## arx-6 – Probable actin-related protein 2/3 complex subunit 4 in Caenorhabditis elegans

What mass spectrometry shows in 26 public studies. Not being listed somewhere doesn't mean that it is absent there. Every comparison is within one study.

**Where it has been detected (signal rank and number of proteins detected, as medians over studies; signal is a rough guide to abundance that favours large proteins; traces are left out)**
• L4 larva: #1000 of 6000 (1 study)
• whole worm: #630 of 1400 (1 study)
• whole organism: #1100 of 4500 (5 studies, 740 to 2300)
• whole body: #1300 of 5100 (7 studies, 370 to 1700)
• embryo: #840 of 1900 (1 study)
• dauer larva: #1200 of 3100 (1 study)
• larva: #1200 of 3300 (1 study)
• gonad: #1300 of 2500 (1 study)
• whole animal: #1900 of 5000 (3 studies, 1800 to 2000)
• adult worm: #1300 of 2100 (1 study)
• intestine: #1400 of 2100 (1 study)
• young adult: #2200 of 5200 (2 studies, 2100 to 2300)
• gravid adult: #1900 of 3400 (1 study)

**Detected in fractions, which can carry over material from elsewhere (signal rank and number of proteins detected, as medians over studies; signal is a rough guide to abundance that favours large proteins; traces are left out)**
• whole-animal lysate, insoluble fraction: #640 of 2700 (1 study)
• L4 larva, mitochondria: #1200 of 5900 (1 study)

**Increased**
• insoluble protein aggregates from Caenorhabditis elegans | day 6 vs day 0, wild type | 1.6-fold (n=3)

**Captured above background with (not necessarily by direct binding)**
• anti-GFP immunoprecipitates from Caenorhabditis elegans animals | ENDU-2::EGFP pull-down vs control pull-down | quantified only in ENDU-2 IP (n=2)